== HN1 (Hematological and neurological expressed 1), Gallus gallus ==

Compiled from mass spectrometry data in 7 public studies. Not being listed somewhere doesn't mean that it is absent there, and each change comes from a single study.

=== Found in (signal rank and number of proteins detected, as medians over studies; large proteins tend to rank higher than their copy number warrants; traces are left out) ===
• midbrain  #440 of 5800 (1 study)
• bursa of Fabricius (Gallus gallus with Reticuloendotheliosis virus)  #1100 of 5600 (1 study)
• DT40 cells  #1800 of 5100 (2 studies, 1100 to 2600)
• embryonic fibroblasts  #1300 of 2300 (1 study)

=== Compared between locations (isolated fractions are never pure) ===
• Gallus gallus embryo cells; migrasomes (collagen) vs cell body: 1.7x lower (n=3)
• Gallus gallus embryo cells; migrasomes (trypsin) vs cell body: 1.7x lower (n=2)

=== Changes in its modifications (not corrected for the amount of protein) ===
• S91 phosphorylation (A0A1L1RUW4): chicken embryos (blastoderm); diapause (cold storage at 16 °C for about a week) vs fresh: 1.4x higher (n=3)
• S91 phosphorylation (A0A1L1RUW4): chicken embryos (blastoderm); 4 h incubation at 37.8 °C vs diapause: 1.4x lower (n=3)
• T59 phosphorylation (A0A1L1RUW4): chicken embryos (blastoderm); 4 h incubation at 37.8 °C vs diapause: 2.5x lower (n=3)